Title: MFS14 Putative inorganic phosphate cotransporter in Drosophila melanogaster [Q8MRP7]

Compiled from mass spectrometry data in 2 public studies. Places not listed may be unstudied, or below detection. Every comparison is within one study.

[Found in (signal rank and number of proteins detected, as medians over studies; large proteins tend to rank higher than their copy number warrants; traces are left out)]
  larva — no. 3000 of 5000 (1 study)
  prepupa — no. 3900 of 6900 (1 study)

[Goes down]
  P. entomophila infection (16 h) vs uninfected — dissected guts of adult male Drosophila melanogaster — 2.3× (n=5)
  P. entomophila infection (16 h) vs uninfected — dissected guts of adult female Drosophila melanogaster — 3.5× (n=5)